## ap1m1 AP-1 complex subunit mu-1 in Danio rerio [A0A0R4IRS1]

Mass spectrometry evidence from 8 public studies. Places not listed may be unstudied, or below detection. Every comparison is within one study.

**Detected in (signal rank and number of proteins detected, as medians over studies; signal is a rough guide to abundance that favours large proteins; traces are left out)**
- PAC2 cells; #990 of 6400 (1 study)
- liver; #1800 of 5200 (1 study)
- larva; #2000 of 6000 (1 study)
- larval trunk; #2000 of 5700 (1 study)
- ventricle; #2100 of 5000 (1 study)
- atrium; #2400 of 5300 (1 study)
- eye; #1700 of 2700 (1 study)
- sperm; #2300 of 4700 (1 study)
- embryo; #3800 of 7700 (1 study)